Title: Cycloartenol

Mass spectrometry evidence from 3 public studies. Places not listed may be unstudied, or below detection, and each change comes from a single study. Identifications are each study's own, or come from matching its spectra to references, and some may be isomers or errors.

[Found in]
fruit (Eriobotrya japonica)	1 study
small intestine contents (Mus musculus)	1 study
leaf (Nicotiana tabacum)	1 study
leaf (Nicotiana tabacum with Cucumber mosaic virus)	1 study

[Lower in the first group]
M-CMV infection (vein clearing stage) vs uninfected control [leaves of Nicotiana tabacum (White Burley) plants]: 7.6× (n=4)
M-CMV infection (white chlorosis stage) vs uninfected control [leaves of Nicotiana tabacum (White Burley) plants]: 10× (n=4)